**Rab interacting lysosomal protein like 1 (RILPL1), Macaca fascicularis**

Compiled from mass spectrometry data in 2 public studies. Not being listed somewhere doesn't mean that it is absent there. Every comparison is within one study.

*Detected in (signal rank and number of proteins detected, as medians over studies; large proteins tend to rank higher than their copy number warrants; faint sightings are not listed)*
- spinal cord [#2300 of 5200 (1 study)]
- cerebral cortex [#2500 of 5300 (1 study)]
- liver [#2400 of 4300 (1 study)]